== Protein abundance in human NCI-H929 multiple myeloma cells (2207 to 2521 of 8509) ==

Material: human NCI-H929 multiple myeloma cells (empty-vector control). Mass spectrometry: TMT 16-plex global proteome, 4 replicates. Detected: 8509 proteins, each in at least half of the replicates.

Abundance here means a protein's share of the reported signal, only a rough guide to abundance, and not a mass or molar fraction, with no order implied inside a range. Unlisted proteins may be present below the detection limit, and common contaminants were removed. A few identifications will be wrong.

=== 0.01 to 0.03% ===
  Cofactor required for Sp1 transcriptional activation subunit 6 (A0A1W2PRB8)
  ABI1
  ABT1
  ACAP1
  ACBD5
  ACOT1/ACOT2
  ACOX3
  ACTR1A
  ADAM9
  AGO1
  AHCYL1
  AKNA
  AP1G1
  APLP2
  APMAP
  ARF4
  ARFGAP1
  ARMC6
  ARPC5
  ATF7IP
  ATP2C1
  ATP5PB
  ATP5PF
  AVL9
  BCAP29
  BCL2L13
  BCOR
  BCR
  BICD2
  BRAP
  BRCA1
  CAB39
  CAMK2G
  CAPN7
  CARS2
  CCPG1
  CD81
  CHEK1
  CKAP2
  CNBP
  COG1
  COG2
  COG7
  COMMD9
  CPD
  CRAT
  CRYBG3
  CRYZL1
  CWC22
  CYRIB
  DCP1A
  DDT/DDTL
  DDX19B
  DDX41
  DDX52
  DEK
  DHTKD1
  DNAJB12
  DNAJC3
  DNAJC8
  DOCK10
  DPH2
  DRG2
  ECI1
  EIF2AK4
  EIF2B5
  ELF1
  ELL2
  EML3
  EMSY
  ERCC6L
  EWSR1
  EXOC3
  EXOC5
  F11R
  FAHD2A
  FASTKD2
  FCHSD2
  FIP1L1
  FNBP4
  FOXRED1
  GADD45GIP1
  GALNT3
  GLE1
  GLT8D1
  GLYR1
  GNL3L
  GOLM2
  GPC4
  GPD1L
  GSS
  GSTO1
  GTF2B
  HAUS6
  HIRA
  HMMR
  HPRT1
  HSPE1
  HTRA2
  IKBKB
  ILK
  INTS12
  IVD
  KANK1
  KCTD12
  KIF15
  KPNA4
  L1RE1
  LAMTOR1
  LARP7
  LARS2
  LASP1
  LCP1
  LDLR
  LPCAT1
  LRCH4
  LRRC40
  LRWD1
  LSG1
  LUC7L3
  LUZP1
  MARK3
  MAVS
  MBD1
  MBNL1
  MED13L
  MED14
  METTL16
  MGMT
  MIDEAS
  MINK1
  MORC3
  MOV10
  MRPL43
  MRPS5
  MRPS9
  MTA1
  MTIF2
  MTMR10
  MYO1D
  NAGA
  NAPA
  NAPG
  NAPSA
  NBEAL1
  NCAPD3
  NCAPG2
  NDUFA13
  NDUFAB1
  NEK9
  NELFB
  NF2
  NFKB1
  NGLY1
  NIPSNAP1
  NKTR
  NOP9
  NPAT
  NRBP1
  NT5C2
  NT5DC1
  ODR4
  ORC4
  OXSR1
  PCNP
  PCYOX1
  PDCD4
  PDE4DIP
  PEX11B
  PFKFB4
  PHF8
  PIGT
  PIK3C3
  PIKFYVE
  PLCG1
  PMM2
  PPIH
  PPP1R8
  PPP5C
  PRDM1
  PRKRIP1
  PRMT3
  PRR12
  PSMA7
  PSPH
  PTPN1
  PTPRS
  PUM2
  PXK
  PYCR1
  QDPR
  RAB10
  RAB1B/RAB1C
  RAB3GAP2
  RAB6A
  RAI1
  RALBP1
  RALGAPA1
  RAP1A
  RAPGEF6
  RB1
  RBBP7
  RBM47
  RCOR1
  REXO2
  RICTOR
  RIOX2
  RNF113A
  RNF126
  RPL30
  RPP38
  RPS18
  RPS5
  RPTOR
  RRP15
  RSBN1L
  RTCA
  RTEL1
  RUFY1
  RUFY3
  RUNX2
  SAP18
  SBNO1
  SCAF1
  SCAF4
  SCAMP3
  SCRN1
  SDF4
  SEC23A
  SETDB1
  SH3GLB2
  SHROOM3
  SLAMF7
  SLC12A2
  SLC1A4
  SLC25A13
  SLC25A20
  SMAP
  SMAP2
  SMARCB1
  SMG8
  SMN1
  SNRNP40
  SNRPA
  SNRPF
  SNTB1
  SORD
  SOS1
  SP1
  SPG7
  SQSTM1
  SRI
  SSR3
  SSX1
  STEEP1
  STK33
  STRN3
  STS
  SUCLG1
  SUMF2
  SUN1
  SZT2
  TACC3
  TAF1
  TAF4
  TASOR
  TBC1D5
  TBCA
  TBCE
  TBK1
  TBL3
  TCF25
  TCF3
  TERF2IP
  THADA
  THUMPD3
  TIGAR
  TIPRL
  TJAP1
  TMEM161B
  TMEM87A
  TOPBP1
  TP53BP2
  TPM4
  TRAF2
  TRAPPC11
  TRAPPC6B
  TRIM21
  TRIR
  TRNT1
  TUBGCP2
  TXNRD2
  TYMP
  U2AF1
  U2AF2
  UBAP2
  UBE2M
  UBE2V1
  UBR7
  UBXN1
  UFM1
  UHRF1
  UQCRFS1/UQCRFS1P1
  USP39
  UTP3
  VARS2
  VPS13D
  WASHC4
  WDR7
  WDR74
  ZBTB11
  ZC3H7B
  ZDHHC5
  ZGPAT
  ZPR1